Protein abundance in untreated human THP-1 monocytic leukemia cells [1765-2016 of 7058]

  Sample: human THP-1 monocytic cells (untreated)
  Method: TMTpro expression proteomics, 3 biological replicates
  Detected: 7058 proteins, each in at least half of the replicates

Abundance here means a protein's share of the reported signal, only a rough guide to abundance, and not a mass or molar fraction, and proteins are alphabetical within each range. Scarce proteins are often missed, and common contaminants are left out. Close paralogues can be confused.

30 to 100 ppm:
  AARS2 (Alanine--tRNA ligase, mitochondrial) [Q5JTZ9]
  ABHD14B (Putative protein-lysine deacylase ABHD14B) [Q96IU4]
  ACAA1 (3-ketoacyl-CoA thiolase, peroxisomal) [P09110]
  ACTR1A (Alpha-centractin) [P61163]
  ALDH1L2 (Mitochondrial 10-formyltetrahydrofolate dehydrogenase) [Q3SY69]
  ALDH5A1 (Succinate-semialdehyde dehydrogenase, mitochondrial) [P51649]
  AMPD2 (AMP deaminase 2) [Q01433]
  APIP (Methylthioribulose-1-phosphate dehydratase) [Q96GX9]
  ARHGEF7 (Rho guanine nucleotide exchange factor 7) [Q14155]
  ARID2 (AT-rich interactive domain-containing protein 2) [Q68CP9]
  ARIH1 (E3 ubiquitin-protein ligase ARIH1) [Q9Y4X5]
  ARL6IP1 (ADP-ribosylation factor-like protein 6-interacting protein 1) [Q15041]
  ARMT1 (Damage-control phosphatase ARMT1) [Q9H993]
  ASH2L (Set1/Ash2 histone methyltransferase complex subunit ASH2) [Q9UBL3]
  ATP6V0D1 (V-type proton ATPase subunit d 1) [P61421]
  ATP6V1H (V-type proton ATPase subunit H) [Q9UI12]
  BAG1 (BAG family molecular chaperone regulator 1) [Q99933]
  BICD2 (Protein bicaudal D homolog 2) [Q8TD16]
  BRD4 (Bromodomain-containing protein 4) [O60885]
  CAMK2D (Calcium/calmodulin-dependent protein kinase type II subunit delta) [Q13557]
  CCDC25 (Coiled-coil domain-containing protein 25) [Q86WR0]
  CCDC6 (Coiled-coil domain-containing protein 6) [Q16204]
  CCDC86 (Coiled-coil domain-containing protein 86) [Q9H6F5]
  CCNA2 (Cyclin-A2) [P20248]
  CCNB1 (G2/mitotic-specific cyclin-B1) [P14635]
  CCS (Copper chaperone for superoxide dismutase) [O14618]
  CD33 (Myeloid cell surface antigen CD33) [P20138]
  CDC27 (Cell division cycle protein 27 homolog) [P30260]
  CDC40 (Pre-mRNA-processing factor 17) [O60508]
  CEBPZ (CCAAT/enhancer-binding protein zeta) [Q03701]
  CGAS (Cyclic GMP-AMP synthase) [Q8N884]
  CHURC1 (Protein Churchill) [Q8WUH1]
  CKAP2 (Cytoskeleton-associated protein 2) [Q8WWK9]
  CKB (Creatine kinase B-type) [P12277]
  CLIC4 (Chloride intracellular channel protein 4) [Q9Y696]
  CLNS1A (Methylosome subunit pICln) [P54105]
  CLTB (Clathrin light chain B) [P09497]
  COL1A2 (Collagen alpha-2(I) chain) [P08123]
  COPS6 (COP9 signalosome complex subunit 6) [Q7L5N1]
  COX7A2 (Cytochrome c oxidase subunit 7A2, mitochondrial) [P14406]
  CPNE3 (Copine-3) [O75131]
  CPOX (Oxygen-dependent coproporphyrinogen-III oxidase, mitochondrial) [P36551]
  CPT1A (Carnitine O-palmitoyltransferase 1, liver isoform) [P50416]
  CRIPT (Cysteine-rich PDZ-binding protein) [Q9P021]
  CSNK2B (Casein kinase II subunit beta) [P67870]
  CSTB (Cystatin-B) [P04080]
  CTNNBL1 (Beta-catenin-like protein 1) [Q8WYA6]
  CTSA (Lysosomal protective protein) [P10619]
  CTSC (Dipeptidyl peptidase 1) [P53634]
  CYFIP1 (Cytoplasmic FMR1-interacting protein 1) [Q7L576]
  DAG1 (Dystroglycan 1) [Q14118]
  DDX20 (Probable ATP-dependent RNA helicase DDX20) [Q9UHI6]
  DDX3Y (ATP-dependent RNA helicase DDX3Y) [O15523]
  DDX41 (Probable ATP-dependent RNA helicase DDX41) [Q9UJV9]
  DDX52 (Probable ATP-dependent RNA helicase DDX52) [Q9Y2R4]
  DENR (Density-regulated protein) [O43583]
  DGLUCY (D-glutamate cyclase, mitochondrial) [Q7Z3D6]
  DHX30 (ATP-dependent RNA helicase DHX30) [Q7L2E3]
  DHX36 (ATP-dependent DNA/RNA helicase DHX36) [Q9H2U1]
  DIAPH2 (Protein diaphanous homolog 2) [O60879]
  DNAJC19 (Mitochondrial import inner membrane translocase subunit TIM14) [Q96DA6]
  DNAJC2 (DnaJ homolog subfamily C member 2) [Q99543]
  DOCK10 (Dedicator of cytokinesis protein 10) [Q96BY6]
  DOCK11 (Dedicator of cytokinesis protein 11) [Q5JSL3]
  DYNC1LI1 (Cytoplasmic dynein 1 light intermediate chain 1) [Q9Y6G9]
  EDC4 (Enhancer of mRNA-decapping protein 4) [Q6P2E9]
  ELAC2 (Zinc phosphodiesterase ELAC protein 2) [Q9BQ52]
  ELMO1 (Engulfment and cell motility protein 1) [Q92556]
  EMC7 (Endoplasmic reticulum membrane protein complex subunit 7) [Q9NPA0]
  ENY2 (Transcription and mRNA export factor ENY2) [Q9NPA8]
  EP400 (E1A-binding protein p400) [Q96L91]
  EXOSC6 (Exosome complex component MTR3) [Q5RKV6]
  FAM50A (Protein FAM50A) [Q14320]
  FERMT3 (Fermitin family homolog 3) [Q86UX7]
  FKBP15 (FK506-binding protein 15) [Q5T1M5]
  GABARAPL2 (Gamma-aminobutyric acid receptor-associated protein-like 2) [P60520]
  GAK (Cyclin-G-associated kinase) [O14976]
  GEMIN5 (Gem-associated protein 5) [Q8TEQ6]
  GOLM1 (Golgi membrane protein 1) [Q8NBJ4]
  GPATCH4 (G patch domain-containing protein 4) [Q5T3I0]
  GPKOW (G-patch domain and KOW motifs-containing protein) [Q92917]
  GRSF1 (G-rich sequence factor 1) [Q12849]
  GRWD1 (Glutamate-rich WD repeat-containing protein 1) [Q9BQ67]
  GSTK1 (Glutathione S-transferase kappa 1) [Q9Y2Q3]
  GUK1 (Guanylate kinase) [Q16774]
  HEXA (Beta-hexosaminidase subunit alpha) [P06865]
  HIBADH (3-hydroxyisobutyrate dehydrogenase, mitochondrial) [P31937]
  HINT2 (Adenosine 5'-monophosphoramidase HINT2) [Q9BX68]
  HMOX2 (Heme oxygenase 2) [P30519]
  HSPA2 (Heat shock-related 70 kDa protein 2) [P54652]
  IFIT1 (Antiviral innate immune response effector IFIT1) [P09914]
  IKBKG (NF-kappa-B essential modulator) [Q9Y6K9]
  IKZF1 (DNA-binding protein Ikaros) [Q13422]
  ILK (Scaffold protein ILK) [Q13418]
  ILVBL (2-hydroxyacyl-CoA lyase 2) [A1L0T0]
  IMPDH1 (Inosine-5'-monophosphate dehydrogenase 1) [P20839]
  IRAK4 (Interleukin-1 receptor-associated kinase 4) [Q9NWZ3]
  ISCU (Iron-sulfur cluster assembly enzyme ISCU) [Q9H1K1]
  KPNA6 (Importin subunit alpha-7) [O60684]
  KRI1 (Protein KRI1 homolog) [Q8N9T8]
  LAIR1 (Leukocyte-associated immunoglobulin-like receptor 1) [Q6GTX8]
  LAMTOR1 (Ragulator complex protein LAMTOR1) [Q6IAA8]
  LAT2 (Linker for activation of T-cells family member 2) [Q9GZY6]
  LGALS9 (Galectin-9) [O00182]
  LIG3 (DNA ligase 3) [P49916]
  LSG1 (Large subunit GTPase 1 homolog) [Q9H089]
  M6PR (Cation-dependent mannose-6-phosphate receptor) [P20645]
  MAK16 (Protein MAK16 homolog) [Q9BXY0]
  MAZ (Myc-associated zinc finger protein) [P56270]
  MDN1 (Midasin) [Q9NU22]
  METTL3 (N(6)-adenosine-methyltransferase catalytic subunit METTL3) [Q86U44]
  MGA (MAX gene-associated protein) [Q8IWI9]
  MGST3 (Glutathione S-transferase 3, mitochondrial) [O14880]
  MIA2 (Melanoma inhibitory activity protein 2) [Q96PC5]
  MMUT (Methylmalonyl-CoA mutase, mitochondrial) [P22033]
  MOV10 (Helicase MOV-10) [Q9HCE1]
  MRPL15 (Large ribosomal subunit protein uL15m) [Q9P015]
  MRPL19 (Large ribosomal subunit protein bL19m) [P49406]
  MRPL2 (Large ribosomal subunit protein uL2m) [Q5T653]
  MRPL28 (Large ribosomal subunit protein bL28m) [Q13084]
  MRPL39 (Large ribosomal subunit protein mL39) [Q9NYK5]
  MRPS22 (Small ribosomal subunit protein mS22) [P82650]
  MRPS23 (Small ribosomal subunit protein mS23) [Q9Y3D9]
  MT-ATP8 (ATP synthase F(0) complex subunit 8) [P03928]
  MT-CO2 (Cytochrome c oxidase subunit 2) [P00403]
  MTA1 (Metastasis-associated protein MTA1) [Q13330]
  MYL12B (Myosin regulatory light chain 12B) [O14950]
  NBN (Nibrin) [O60934]
  NCBP2 (Nuclear cap-binding protein subunit 2) [P52298]
  NCKAP1L (Nck-associated protein 1-like) [P55160]
  NCOA5 (Nuclear receptor coactivator 5) [Q9HCD5]
  NCOR1 (Nuclear receptor corepressor 1) [O75376]
  NDC1 (Nucleoporin NDC1) [Q9BTX1]
  NDUFB1 (NADH dehydrogenase [ubiquinone] 1 beta subcomplex subunit 1) [O75438]
  NDUFB10 (NADH dehydrogenase [ubiquinone] 1 beta subcomplex subunit 10) [O96000]
  NDUFB9 (NADH dehydrogenase [ubiquinone] 1 beta subcomplex subunit 9) [Q9Y6M9]
  NDUFV1 (NADH dehydrogenase [ubiquinone] flavoprotein 1, mitochondrial) [P49821]
  NELFA (Negative elongation factor A) [Q9H3P2]
  NELFB (Negative elongation factor B) [Q8WX92]
  NEMF (Ribosome quality control complex subunit NEMF) [O60524]
  NFYC (Nuclear transcription factor Y subunit gamma) [Q13952]
  NIF3L1 (NIF3-like protein 1) [Q9GZT8]
  NOC3L (Nucleolar complex protein 3 homolog) [Q8WTT2]
  NOP53 (Ribosome biogenesis protein NOP53) [Q9NZM5]
  NSDHL (Sterol-4-alpha-carboxylate 3-dehydrogenase, decarboxylating) [Q15738]
  NUP107 (Nuclear pore complex protein Nup107) [P57740]
  NUP160 (Nuclear pore complex protein Nup160) [Q12769]
  NUP54 (Nucleoporin p54) [Q7Z3B4]
  NUTF2 (Nuclear transport factor 2) [P61970]
  OSBP (Oxysterol-binding protein 1) [P22059]
  OSGEP (tRNA N6-adenosine threonylcarbamoyltransferase) [Q9NPF4]
  PAFAH1B2 (Platelet-activating factor acetylhydrolase IB subunit alpha2) [P68402]
  PAFAH1B3 (Platelet-activating factor acetylhydrolase IB subunit alpha1) [Q15102]
  PARVG (Gamma-parvin) [Q9HBI0]
  PBDC1 (Protein PBDC1) [Q9BVG4]
  PCYT2 (Ethanolamine-phosphate cytidylyltransferase) [Q99447]
  PDE12 (2',5'-phosphodiesterase 12) [Q6L8Q7]
  PDXDC1 (Pyridoxal-dependent decarboxylase domain-containing protein 1) [Q6P996]
  PDXK (Pyridoxal kinase) [O00764]
  PEPD (Xaa-Pro dipeptidase) [P12955]
  PGM3 (Phosphoacetylglucosamine mutase) [O95394]
  PIK3AP1 (Phosphoinositide 3-kinase adapter protein 1) [Q6ZUJ8]
  PLIN2 (Perilipin-2) [Q99541]
  PLRG1 (Pleiotropic regulator 1) [O43660]
  POGZ (Pogo transposable element with ZNF domain) [Q7Z3K3]
  POLR1A (DNA-directed RNA polymerase I subunit RPA1) [O95602]
  POLR1C (DNA-directed RNA polymerases I and III subunit RPAC1) [O15160]
  PPIP5K2 (Inositol hexakisphosphate and diphosphoinositol-pentakisphosphate kinase 2) [O43314]
  PPME1 (Protein phosphatase methylesterase 1) [Q9Y570]
  PPP1R10 (Serine/threonine-protein phosphatase 1 regulatory subunit 10) [Q96QC0]
  PPP1R8 (Nuclear inhibitor of protein phosphatase 1) [Q12972]
  PPP1R9B (Neurabin-2) [Q96SB3]
  PPP2CA (Serine/threonine-protein phosphatase 2A catalytic subunit alpha isoform) [P67775]
  PPP4R3A (Serine/threonine-protein phosphatase 4 regulatory subunit 3A) [Q6IN85]
  PPWD1 (Peptidylprolyl isomerase domain and WD repeat-containing protein 1) [Q96BP3]
  PRCC (Proline-rich protein PRCC) [Q92733]
  PUM2 (Pumilio homolog 2) [Q8TB72]
  PUS7 (Pseudouridylate synthase 7 homolog) [Q96PZ0]
  Q6ZSR9 (Uncharacterized protein FLJ45252)
  QDPR (Dihydropteridine reductase) [P09417]
  RAB3GAP1 (Rab3 GTPase-activating protein catalytic subunit) [Q15042]
  RAD21 (Double-strand-break repair protein rad21 homolog) [O60216]
  RAI14 (Ankycorbin) [Q9P0K7]
  RBM15 (RNA-binding protein 15) [Q96T37]
  RBM34 (RNA-binding protein 34) [P42696]
  RBMS1 (RNA-binding motif, single-stranded-interacting protein 1) [P29558]
  RBPJ (Recombining binding protein suppressor of hairless) [Q06330]
  RHEB (GTP-binding protein Rheb) [Q15382]
  RPE (Ribulose-phosphate 3-epimerase) [Q96AT9]
  RPIA (Ribose-5-phosphate isomerase) [P49247]
  RPRD2 (Regulation of nuclear pre-mRNA domain-containing protein 2) [Q5VT52]
  RRP1B (Ribosomal RNA processing protein 1 homolog B) [Q14684]
  SAMD9 (Sterile alpha motif domain-containing protein 9) [Q5K651]
  SAR1A (Small COPII coat GTPase SAR1A) [Q9NR31]
  SBDS (Ribosome maturation protein SBDS) [Q9Y3A5]
  SCPEP1 (Retinoid-inducible serine carboxypeptidase) [Q9HB40]
  SCYL1 (N-terminal kinase-like protein) [Q96KG9]
  SDF2L1 (Stromal cell-derived factor 2-like protein 1) [Q9HCN8]
  SEC24C (Protein transport protein Sec24C) [P53992]
  SEH1L (Nucleoporin SEH1) [Q96EE3]
  SETD3 (Actin-histidine N-methyltransferase) [Q86TU7]
  SH3GLB1 (Endophilin-B1) [Q9Y371]
  SH3GLB2 (Endophilin-B2) [Q9NR46]
  SLC1A5 (Neutral amino acid transporter B(0)) [Q15758]
  SLC25A24 (Mitochondrial adenyl nucleotide antiporter SLC25A24) [Q6NUK1]
  SNF8 (Vacuolar-sorting protein SNF8) [Q96H20]
  SNX1 (Sorting nexin-1) [Q13596]
  SOD2 (Superoxide dismutase [Mn], mitochondrial) [P04179]
  SPECC1 (Cytospin-B) [Q5M775]
  SRRM1 (Serine/arginine repetitive matrix protein 1) [Q8IYB3]
  SRSF10 (Serine/arginine-rich splicing factor 10) [O75494]
  SRSF11 (Serine/arginine-rich splicing factor 11) [Q05519]
  SRSF9 (Serine/arginine-rich splicing factor 9) [Q13242]
  SUGP1 (SURP and G-patch domain-containing protein 1) [Q8IWZ8]
  SURF6 (Surfeit locus protein 6) [O75683]
  SUZ12 (Polycomb protein SUZ12) [Q15022]
  SYMPK (Symplekin) [Q92797]
  TBC1D15 (TBC1 domain family member 15) [Q8TC07]
  TES (Testin) [Q9UGI8]
  THYN1 (Thymocyte nuclear protein 1) [Q9P016]
  TM9SF4 (Transmembrane 9 superfamily member 4) [Q92544]
  TMF1 (TATA element modulatory factor) [P82094]
  TMSB4X (Thymosin beta-4) [P62328]
  TPP1 (Tripeptidyl-peptidase 1) [O14773]
  TRIP11 (Thyroid receptor-interacting protein 11) [Q15643]
  TRMT10C (tRNA methyltransferase 10 homolog C) [Q7L0Y3]
  TSR1 (Pre-rRNA-processing protein TSR1 homolog) [Q2NL82]
  TTF2 (Transcription termination factor 2) [Q9UNY4]
  TUBG1 (Tubulin gamma-1 chain) [P23258]
  TXLNG (Gamma-taxilin) [Q9NUQ3]
  UAP1L1 (UDP-N-acetylhexosamine pyrophosphorylase-like protein 1) [Q3KQV9]
  UBLCP1 (Ubiquitin-like domain-containing CTD phosphatase 1) [Q8WVY7]
  UBR4 (E3 ubiquitin-protein ligase UBR4) [Q5T4S7]
  UBR5 (E3 ubiquitin-protein ligase UBR5) [O95071]
  UCK2 (Uridine-cytidine kinase 2) [Q9BZX2]
  UFL1 (E3 UFM1-protein ligase 1) [O94874]
  UGDH (UDP-glucose 6-dehydrogenase) [O60701]
  UPF2 (Regulator of nonsense transcripts 2) [Q9HAU5]
  UQCRQ (Cytochrome b-c1 complex subunit 8) [O14949]
  UTP15 (U3 small nucleolar RNA-associated protein 15 homolog) [Q8TED0]
  VPS4A (Vacuolar protein sorting-associated protein 4A) [Q9UN37]
  WASF2 (Actin-binding protein WASF2) [Q9Y6W5]
  WBP11 (WW domain-binding protein 11) [Q9Y2W2]
  WDR3 (WD repeat-containing protein 3) [Q9UNX4]
  WDR77 (Methylosome protein WDR77) [Q9BQA1]
  XAB2 (Pre-mRNA-splicing factor SYF1) [Q9HCS7]
  XPO7 (Exportin-7) [Q9UIA9]
  ZC3H13 (Zinc finger CCCH domain-containing protein 13) [Q5T200]
  ZCCHC3 (Zinc finger CCHC domain-containing protein 3) [Q9NUD5]
  ZNF330 (Zinc finger protein 330) [Q9Y3S2]
  ZNF512 (Zinc finger protein 512) [Q96ME7]
  ZNG1A (Zinc-regulated GTPase metalloprotein activator 1A) [Q9BRT8]